## TUBG2 (Tubulin gamma-2 chain) in Arabidopsis thaliana

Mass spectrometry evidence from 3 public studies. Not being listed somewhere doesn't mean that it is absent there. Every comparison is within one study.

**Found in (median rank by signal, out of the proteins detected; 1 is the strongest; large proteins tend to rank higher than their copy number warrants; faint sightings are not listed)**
* cell suspension culture; no. 2000 of 4800 (1 study)
* seed; no. 4300 of 7800 (1 study)

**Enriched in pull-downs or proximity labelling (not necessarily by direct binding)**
* YFP-RH3 pull-down vs untransformed control, Pst DC3000 hrcC- inoculated, in anti-GFP pull-downs from leaves of adult Arabidopsis thaliana plants inoculated with Pseudomonas syringae pv. tomato DC3000 hrcC-: quantified only in RH3 hrcC- (n=3)
* YFP-RH3 pull-down vs untransformed control, Pst DC3000 (HopZ1a) inoculated, in anti-GFP pull-downs from leaves of adult Arabidopsis thaliana plants inoculated with Pseudomonas syringae pv. tomato DC3000 (HopZ1a): quantified only in RH3 HopZ1a (n=3)